## KCS9 3-ketoacyl-CoA synthase 9, Arabidopsis thaliana [Q9SIX1]

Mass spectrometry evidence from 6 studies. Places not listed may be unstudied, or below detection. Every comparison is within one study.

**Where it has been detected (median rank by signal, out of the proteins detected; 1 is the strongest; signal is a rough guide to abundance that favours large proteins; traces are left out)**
  root  no. 2400 of 4700 (2 studies, 2200 to 2600)

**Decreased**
  var1-1 mutant vs wild type, under cold stress at 12 °C, in whole Arabidopsis thaliana plants: 1.9-fold (n=3)
  nitrogen starvation vs control with nitrogen, in Arabidopsis thaliana Col-0 plants: 1.7-fold (n=4)
  nitrogen starvation vs control with nitrogen, in atg7 knockout, in Arabidopsis thaliana plants: 3.7-fold (n=4)

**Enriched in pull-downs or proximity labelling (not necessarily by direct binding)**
  TurboID-ROP6 pull-down vs TurboID-YFP alone, both IAA-treated, in streptavidin pull-downs from 7-day-old Arabidopsis thaliana seedlings expressing TurboID-Venus-ROP6 vs streptavidin pull-downs from 7-day-old Arabidopsis thaliana seedlings expressing TurboID-YFP: 2.6-fold (n=3)

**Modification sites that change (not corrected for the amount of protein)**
  K134 ubiquitination (K-ε-GG) (Q9SIX1): dexamethasone (10 µM, 6 h, VND7 induction) vs mock, in VND7-VP16-GR line, in 10-day-old Arabidopsis thaliana seedlings: quantified only in VND7 mock (n=4)
  K350 ubiquitination (K-ε-GG) (Q9SIX1): dexamethasone (10 µM, 6 h, VND7 induction) vs mock, in VND7-VP16-GR line, in 10-day-old Arabidopsis thaliana seedlings: 1.6-fold higher (n=4)